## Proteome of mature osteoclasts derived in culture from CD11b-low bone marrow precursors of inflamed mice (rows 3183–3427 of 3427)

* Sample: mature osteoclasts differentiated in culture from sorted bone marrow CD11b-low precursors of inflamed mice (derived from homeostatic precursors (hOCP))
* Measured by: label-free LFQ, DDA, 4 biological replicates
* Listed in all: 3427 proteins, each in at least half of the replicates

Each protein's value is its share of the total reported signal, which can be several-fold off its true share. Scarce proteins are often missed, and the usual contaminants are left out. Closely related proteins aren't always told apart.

Rank	Gene	Protein	Amount (ppm)	Detected in
3183	Erlec1	Endoplasmic reticulum lectin 1	4.9	4/4
3184	Dcstamp	Dendritic cell-specific transmembrane protein	4.9	4/4
3185	Ranbp9	Ran-binding protein 9	4.9	3/4
3186	Med1	Mediator of RNA polymerase II transcription subunit 1	4.9	3/4
3187	St3gal1	CMP-N-acetylneuraminate-beta-galactosamide-alpha-2,3-sialyltransferase 1	4.9	4/4
3188	Cdc23	Cell division cycle protein 23 homolog	4.9	2/4
3189	Tprkb	EKC/KEOPS complex subunit Tprkb	4.9	4/4
3190	Arih2	E3 ubiquitin-protein ligase ARIH2	4.9	4/4
3191	Osbpl9	Oxysterol-binding protein-related protein 9	4.9	3/4
3192	Ogfr	Opioid growth factor receptor	4.9	4/4
3193	Wapl	Wings apart-like protein homolog	4.8	3/4
3194	Pals2	Protein PALS2	4.8	4/4
3195	Abhd5	1-acylglycerol-3-phosphate O-acyltransferase ABHD5	4.8	4/4
3196	Vps13a	Intermembrane lipid transfer protein VPS13A	4.8	4/4
3197	Thyn1	Thymocyte nuclear protein 1	4.8	2/4
3198	Coa6	Cytochrome c oxidase assembly factor 6 homolog	4.8	2/4
3199	Fbxo3	F-box only protein 3	4.7	3/4
3200	Mrps10	Small ribosomal subunit protein uS10m	4.7	2/4
3201	Vps33b	Vacuolar protein sorting-associated protein 33B	4.7	4/4
3202	Srek1	Splicing regulatory glutamine/lysine-rich protein 1	4.7	4/4
3203	Kyat3	Kynurenine--oxoglutarate transaminase 3	4.7	4/4
3204	Fnta	Protein farnesyltransferase/geranylgeranyltransferase type-1 subunit alpha	4.7	3/4
3205	Psmf1	Proteasome inhibitor PI31 subunit	4.6	4/4
3206	Champ1	Chromosome alignment-maintaining phosphoprotein 1	4.6	3/4
3207	Trmt61a	tRNA (adenine(58)-N(1))-methyltransferase catalytic subunit TRMT61A	4.6	3/4
3208	Fiz1	Flt3-interacting zinc finger protein 1	4.6	4/4
3209	Phospho1	Phosphoethanolamine/phosphocholine phosphatase	4.6	4/4
3210	Rps19bp1	Active regulator of SIRT1	4.6	3/4
3211	Nt5dc3	5'-nucleotidase domain-containing protein 3	4.6	3/4
3212	Hyal1	Hyaluronidase-1	4.6	2/4
3213	Nop9	Nucleolar protein 9	4.6	4/4
3214	Bcas3	BCAS3 microtubule associated cell migration factor	4.6	4/4
3215	Arhgap5	Rho GTPase-activating protein 5	4.6	3/4
3216	Arfgap1	ADP-ribosylation factor GTPase-activating protein 1	4.6	2/4
3217	Clk3	Dual specificity protein kinase CLK3	4.6	4/4
3218	Myh6	Myosin-6	4.6	2/4
3219	Rbm27	RNA-binding protein 27	4.5	4/4
3220	Apoe	Apolipoprotein E	4.5	3/4
3221	Tor2a	Torsin-2A	4.5	4/4
3222	Znf512	Zinc finger protein 512	4.5	4/4
3223	Slc25a51	Mitochondrial nicotinamide adenine dinucleotide transporter SLC25A51	4.5	4/4
3224	Mettl13	eEF1A lysine and N-terminal methyltransferase	4.5	4/4
3225	Vps41	Vacuolar protein sorting-associated protein 41 homolog	4.4	4/4
3226	Pold1	DNA polymerase delta catalytic subunit	4.4	4/4
3227	Carnmt1	Carnosine N-methyltransferase	4.4	4/4
3228	Trim56	E3 ubiquitin-protein ligase TRIM56	4.4	4/4
3229	Hemk2	Methyltransferase HEMK2	4.4	4/4
3230	Mms19	MMS19 nucleotide excision repair protein homolog	4.4	4/4
3231	Slc15a4	Solute carrier family 15 member 4	4.4	2/4
3232	Nedd4l	E3 ubiquitin-protein ligase NEDD4-like	4.4	4/4
3233	Rmnd5a	E3 ubiquitin-protein ligase RMND5A	4.4	4/4
3234	Smad2/Smad3/Smad9	Mothers against decapentaplegic homolog 2	4.3	4/4
3235	Baz1a	Bromodomain adjacent to zinc finger domain protein 1A	4.3	4/4
3236	Cryz	Quinone oxidoreductase	4.3	4/4
3237	Ublcp1	Ubiquitin-like domain-containing CTD phosphatase 1	4.3	4/4
3238	Oasl1	2'-5'-oligoadenylate synthase-like protein 1	4.3	3/4
3239	Sin3a	Paired amphipathic helix protein Sin3a	4.2	3/4
3240	Bnip1	Vesicle transport protein SEC20	4.2	3/4
3241	Plekhf1	Pleckstrin homology domain-containing family F member 1	4.2	2/4
3242	Gcat	2-amino-3-ketobutyrate coenzyme A ligase, mitochondrial	4.2	4/4
3243	Mon2	Protein MON2 homolog	4.2	4/4
3244	Lzic	Protein LZIC	4.2	2/4
3245	Synrg	Synergin gamma	4.1	2/4
3246	Upf2	Regulator of nonsense transcripts 2	4.1	3/4
3247	Llgl1	Lethal(2) giant larvae protein homolog 1	4.1	4/4
3248	Zc3h14	Zinc finger CCCH domain-containing protein 14	4.1	4/4
3249	Gripap1	GRIP1-associated protein 1	4.1	3/4
3250	Strn4	Striatin-4	4	4/4
3251	Slfn5	Schlafen family member 5	4	3/4
3252	Setd1a	Histone-lysine N-methyltransferase SETD1A	4	4/4
3253	Ankrd13a	Ankyrin repeat domain-containing protein 13A	4	3/4
3254	Dcaf7	DDB1- and CUL4-associated factor 7	4	3/4
3255	Usp16	Ubiquitin carboxyl-terminal hydrolase 16	4	4/4
3256	Ikbkb	Inhibitor of nuclear factor kappa-B kinase subunit beta	4	2/4
3257	Wbp2	WW domain-binding protein 2	4	4/4
3258	Tnpo2	Transportin-2	4	4/4
3259	Ireb2	Iron-responsive element-binding protein 2	4	4/4
3260	Osbpl3	Oxysterol-binding protein-related protein 3	4	3/4
3261	Cep170	Centrosomal protein of 170 kDa	3.9	2/4
3262	Vps13d	Vacuolar protein sorting 13D	3.9	3/4
3263	Polr3a	DNA-directed RNA polymerase	3.9	4/4
3264	Trappc5	Trafficking protein particle complex subunit 5	3.9	3/4
3265	Exoc5	Exocyst complex component 5	3.9	2/4
3266	Parp9	Protein mono-ADP-ribosyltransferase PARP9	3.9	4/4
3267	Tom1l2	TOM1-like protein 2	3.9	4/4
3268	Nbeal2	Neurobeachin-like protein 2	3.9	3/4
3269	Unc93b1	Protein unc-93 homolog B1	3.8	3/4
3270	Il1rn	Interleukin-1 receptor antagonist protein	3.8	3/4
3271	Ppat	Amidophosphoribosyltransferase	3.8	2/4
3272	Dgkq	Diacylglycerol kinase theta	3.8	4/4
3273	Rpf1	Ribosome production factor 1	3.8	3/4
3274	Sik3	Serine/threonine-protein kinase SIK3	3.8	4/4
3275	Bcl10	B-cell lymphoma/leukemia 10	3.8	2/4
3276	Pik3r4	Phosphoinositide 3-kinase regulatory subunit 4	3.7	4/4
3277	Riok2	Serine/threonine-protein kinase RIO2	3.7	4/4
3278	Tyms	Thymidylate synthase	3.7	2/4
3279	Noc4l	Nucleolar complex protein 4 homolog	3.7	4/4
3280	Pirb	Paired immunoglobulin-like receptor B	3.7	4/4
3281	Iws1	Protein IWS1 homolog	3.7	4/4
3282	Gm45808	Predicted gene 45808	3.7	4/4
3283	Polr1a	DNA-directed RNA polymerase I subunit RPA1	3.7	2/4
3284	Rfc5	Replication factor C subunit 5	3.7	4/4
3285	Tbl1x	F-box-like/WD repeat-containing protein TBL1X	3.7	3/4
3286	Rbm19	Probable RNA-binding protein 19	3.7	4/4
3287	Gatd1	Glutamine amidotransferase-like class 1 domain-containing protein 1	3.6	4/4
3288	Nt5dc2	5'-nucleotidase domain containing 2	3.6	4/4
3289	Lsm1	U6 snRNA-associated Sm-like protein LSm1	3.6	4/4
3290	Fadd	FAS-associated death domain protein	3.6	4/4
3291	Ypel5	Protein yippee-like 5	3.6	4/4
3292	Vps50	Syndetin	3.6	3/4
3293	Chmp7	Charged multivesicular body protein 7	3.6	4/4
3294	Gclc	Glutamate--cysteine ligase catalytic subunit	3.5	4/4
3295	Dop1b	Protein DOP1B	3.5	4/4
3296	Rimoc1	RAB7A-interacting MON1-CCZ1 complex subunit 1	3.5	3/4
3297	Med14	Mediator of RNA polymerase II transcription subunit 14	3.4	4/4
3298	Abl2	Tyrosine-protein kinase ABL2	3.4	3/4
3299	Ntan1	Protein N-terminal asparagine amidohydrolase	3.4	3/4
3300	Eps15	Epidermal growth factor receptor substrate 15	3.4	3/4
3301	Utp25	U3 small nucleolar RNA-associated protein 25 homolog	3.3	4/4
3302	Toe1	Target of EGR1 protein 1	3.3	3/4
3303	Fastkd5	FAST kinase domain-containing protein 5, mitochondrial	3.3	4/4
3304	Mfge8	Lactadherin	3.3	3/4
3305	Ints2	Integrator complex subunit 2	3.2	4/4
3306	Chrac1	Chromatin accessibility complex protein 1	3.2	4/4
3307	Fxyd5	FXYD domain-containing ion transport regulator 5	3.2	2/4
3308	Scaf8	SR-related and CTD-associated factor 8	3.2	4/4
3309	Xxylt1	Xyloside xylosyltransferase 1	3.2	4/4
3310	Grk5/Grk6	G protein-coupled receptor kinase 5	3.2	4/4
3311	Srp9	Signal recognition particle 9 kDa protein	3.1	2/4
3312	Rapgef6	Rap guanine nucleotide exchange factor (GEF) 6	3.1	4/4
3313	Lrrc58	Leucine-rich repeat-containing protein 58	3.1	4/4
3314	Arhgap31	Rho GTPase-activating protein 31	3.1	4/4
3315	Stard5	StAR-related lipid transfer protein 5	3.1	4/4
3316	Nudt9	ADP-ribose pyrophosphatase, mitochondrial	3	2/4
3317	Hmgcs1	Hydroxymethylglutaryl-CoA synthase, cytoplasmic	3	2/4
3318	Tmem209	Transmembrane protein 209	3	2/4
3319	Anapc5	Anaphase-promoting complex subunit 5	3	4/4
3320	Fto	Alpha-ketoglutarate-dependent dioxygenase FTO	3	4/4
3321	Ripor1	Rho family-interacting cell polarization regulator 1	2.9	2/4
3322	Atf7ip	Activating transcription factor 7-interacting protein 1	2.9	3/4
3323	Hebp1	Heme-binding protein 1	2.9	2/4
3324	Ints8	Integrator complex subunit 8	2.9	3/4
3325	Slx9	Ribosome biogenesis protein SLX9 homolog	2.9	3/4
3326	Sfxn2	Sideroflexin-2	2.9	4/4
3327	Wiz	Protein Wiz	2.9	3/4
3328	Ube3c	Ubiquitin-protein ligase E3C	2.8	4/4
3329	Mboat7	Membrane-bound acylglycerophosphatidylinositol O-acyltransferase MBOAT7	2.8	3/4
3330	Herc4	Probable E3 ubiquitin-protein ligase HERC4	2.8	2/4
3331	Ints4	Integrator complex subunit 4	2.8	2/4
3332	Psme4	Proteasome activator complex subunit 4	2.8	4/4
3333	Hectd4	HECT domain E3 ubiquitin protein ligase 4	2.8	4/4
3334	Wtap	Pre-mRNA-splicing regulator WTAP	2.8	3/4
3335	Actr10	Actin-related protein 10	2.8	2/4
3336	Pnpla2	Patatin-like phospholipase domain-containing protein 2	2.8	4/4
3337	Ankhd1	Ankyrin repeat and KH domain containing 1	2.7	3/4
3338	Poglut2	Protein O-glucosyltransferase 2	2.7	3/4
3339	Med24	Mediator of RNA polymerase II transcription subunit 24	2.7	3/4
3340	Mcub	Calcium uniporter regulatory subunit MCUb, mitochondrial	2.7	4/4
3341	Usp38	Ubiquitin carboxyl-terminal hydrolase 38	2.7	4/4
3342	RO60	RNA-binding protein Ro60	2.7	3/4
3343	Dock11	Dedicator of cytokinesis protein 11	2.7	2/4
3344	Ptpra	Receptor-type tyrosine-protein phosphatase alpha	2.7	2/4
3345	Slc25a25	Mitochondrial adenyl nucleotide antiporter SLC25A25	2.7	2/4
3346	Mcat	Malonyl-CoA-acyl carrier protein transacylase, mitochondrial	2.7	2/4
3347	Uap1	UDP-N-acetylhexosamine pyrophosphorylase	2.7	4/4
3348	Abhd13	Protein ABHD13	2.6	4/4
3349	Rbms1	RNA-binding motif, single-stranded-interacting protein 1	2.6	2/4
3350	Uevld	Ubiquitin-conjugating enzyme E2 variant 3	2.6	3/4
3351	Vps37a	Vacuolar protein sorting-associated protein 37A	2.6	4/4
3352	Cybc1	Cytochrome b-245 chaperone 1	2.6	2/4
3353	Q3U6N9	UPF0488 protein C8orf33 homolog	2.5	2/4
3354	Nt5c2	Cytosolic purine 5'-nucleotidase	2.5	4/4
3355	Ppm1a	Protein phosphatase 1A	2.5	3/4
3356	Rngtt	mRNA-capping enzyme	2.5	2/4
3357	Gstz1	Maleylacetoacetate isomerase	2.5	3/4
3358	Themis2	Protein THEMIS2	2.5	4/4
3359	Zw10	Centromere/kinetochore protein zw10 homolog	2.4	3/4
3360	Secisbp2	Selenocysteine insertion sequence-binding protein 2	2.4	2/4
3361	Tab1	TGF-beta-activated kinase 1 and MAP3K7-binding protein 1	2.4	3/4
3362	Zfand2b	AN1-type zinc finger protein 2B	2.4	3/4
3363	Ppox	Protoporphyrinogen oxidase	2.4	3/4
3364	Msh2	DNA mismatch repair protein Msh2	2.4	4/4
3365	Wdhd1	WD repeat and HMG-box DNA-binding protein 1	2.4	2/4
3366	Rnaseh2a	Ribonuclease H2 subunit A	2.4	3/4
3367	Ascc2	Activating signal cointegrator 1 complex subunit 2	2.3	3/4
3368	Hirip3	HIRA-interacting protein 3	2.3	3/4
3369	Alg8	Dolichyl pyrophosphate Glc1Man9GlcNAc2 alpha-1,3-glucosyltransferase	2.3	4/4
3370	Gdap2	Ganglioside-induced differentiation-associated protein 2	2.3	2/4
3371	Gga3	ADP-ribosylation factor-binding protein GGA3	2.3	4/4
3372	Timm29	Mitochondrial import inner membrane translocase subunit Tim29	2.2	2/4
3373	Dph2	2-(3-amino-3-carboxypropyl)histidine synthase subunit 2	2.2	3/4
3374	Uba7	Ubiquitin-like modifier-activating enzyme 7	2.2	2/4
3375	Timm17b	Mitochondrial import inner membrane translocase subunit Tim17-B	2.2	2/4
3376	Ubr3	E3 ubiquitin-protein ligase UBR3	2.2	3/4
3377	Dpp9	Dipeptidyl peptidase 9	2.2	2/4
3378	Pdlim1	PDZ and LIM domain protein 1	2.1	2/4
3379	Ppip5k2	Inositol hexakisphosphate and diphosphoinositol-pentakisphosphate kinase 2	2.1	4/4
3380	Kiaa2013	Uncharacterized protein KIAA2013	2.1	2/4
3381	Casp7	Caspase-7	2.1	3/4
3382	Abcb10	ATP-binding cassette sub-family B member 10, mitochondrial	2.1	3/4
3383	Mmp14	Matrix metalloproteinase-14	2.1	2/4
3384	Sipa1l3	Signal-induced proliferation-associated 1-like protein 3	2	2/4
3385	Stk17b	Serine/threonine-protein kinase 17B	2	2/4
3386	Mcrip1	Mapk-regulated corepressor-interacting protein 1	1.9	2/4
3387	Ggcx	Vitamin K-dependent gamma-carboxylase	1.9	4/4
3388	Add1	Alpha-adducin	1.9	2/4
3389	Retreg3	Reticulophagy regulator 3	1.9	2/4
3390	Wdfy4	WD repeat- and FYVE domain-containing protein 4	1.9	2/4
3391	Patl1	Protein PAT1 homolog 1	1.8	2/4
3392	Aar2	Protein AAR2 homolog	1.8	4/4
3393	Esrra	Steroid hormone receptor ERR1	1.8	4/4
3394	Armc8	Armadillo repeat-containing protein 8	1.8	2/4
3395	Panx1	Pannexin-1	1.8	3/4
3396	Nt5dc1	5'-nucleotidase domain-containing protein 1	1.8	4/4
3397	Retreg1	Reticulophagy regulator 1	1.7	2/4
3398	Gpr107	Protein GPR107	1.7	2/4
3399	Uckl1	Uridine-cytidine kinase-like 1	1.7	2/4
3400	Nck1	SH2/SH3 adapter protein Nck1	1.7	2/4
3401	Pcid2	PCI domain-containing protein 2	1.7	4/4
3402	Thada	tRNA (32-2'-O)-methyltransferase regulator THADA	1.6	3/4
3403	Mospd3	Motile sperm domain-containing protein 3	1.6	4/4
3404	Prorp	Mitochondrial ribonuclease P catalytic subunit	1.6	2/4
3405	Lrrfip2	Leucine-rich repeat flightless-interacting protein 2	1.6	2/4
3406	Srpk2	SRSF protein kinase 2	1.6	2/4
3407	Polr2j	DNA-directed RNA polymerase II subunit RPB11	1.5	2/4
3408	Becn1	Beclin-1	1.5	2/4
3409	Kdm6a	Lysine-specific demethylase 6A	1.3	4/4
3410	Hdhd5	Haloacid dehalogenase-like hydrolase domain-containing 5	1.3	3/4
3411	Ppfia1	Ppfia1 protein	1.3	2/4
3412	Vma12	Vacuolar ATPase assembly protein VMA12	1.2	2/4
3413	Elp3	Elongator complex protein 3	1.1	2/4
3414	Vav3	Guanine nucleotide exchange factor VAV3	1.1	2/4
3415	Jmjd6	Bifunctional arginine demethylase and lysyl-hydroxylase JMJD6	1	2/4
3416	Eya3	Protein phosphatase EYA3	1	2/4
3417	Rprd2	Regulation of nuclear pre-mRNA domain-containing protein 2	0.91	2/4
3418	Idi1	Isopentenyl-diphosphate Delta-isomerase 1	0.87	2/4
3419	Akap9	A-kinase anchor protein 9	0.86	2/4
3420	C2cd2l	Phospholipid transfer protein C2CD2L	0.78	2/4
3421	Cdan1	Codanin-1	0.76	4/4
3422	Polr1b	DNA-directed RNA polymerase I subunit RPA2	0.74	2/4
3423	Deptor	DEP domain-containing mTOR-interacting protein	0.73	2/4
3424	Dhx35	Probable ATP-dependent RNA helicase DHX35	0.73	2/4
3425	Sgk3	Serine/threonine-protein kinase Sgk3	0.73	2/4
3426	Mpp7	MAGUK p55 subfamily member 7	0.72	2/4
3427	Nsun5	28S rRNA (cytosine-C(5))-methyltransferase	0.49	4/4